**ZC3H18 – Zinc finger CCCH-type containing 18 in Chlorocebus sabaeus**

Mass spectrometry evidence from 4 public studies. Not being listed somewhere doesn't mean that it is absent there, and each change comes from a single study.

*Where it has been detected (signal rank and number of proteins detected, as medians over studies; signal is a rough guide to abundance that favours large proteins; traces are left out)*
• Vero E6 cells: no. 1500 of 5100 (2 studies, 1100 to 2000)
• Vero E6 cells (Chlorocebus sabaeus with Severe acute respiratory syndrome coronavirus 2): no. 1800 of 4400 (3 studies, 1600 to 1800)
• COS-7 cells: no. 3700 of 7900 (1 study)